# Staphylococcus aureus SAUSA300_2163, Uncharacterized hydrolase SAUSA300_2163

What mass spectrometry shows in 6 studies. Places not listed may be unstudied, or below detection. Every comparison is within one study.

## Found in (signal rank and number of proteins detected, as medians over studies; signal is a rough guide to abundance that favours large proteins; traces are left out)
cultured cells: #800 of 1400 (6 studies, 650 to 860)

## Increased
16 h vs 3 h of growth [cells of Staphylococcus aureus USA300 LAC grown in TSB]: 1.7-fold (n=4)
16 h vs 3 h of growth [secreted proteins from Staphylococcus aureus USA300 LAC cultures grown in TSB]: 1.7-fold (n=4)
growth on bovine serum vs growth on BHI [Staphylococcus aureus JE2 (MRSA) cultures grown on agar]: 1.6-fold (n=5)

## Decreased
500 µM 2,2-dipyridyl (6 h) vs untreated [Staphylococcus aureus USA300 LAC wild-type cells grown in TSB]: 2-fold (n=3)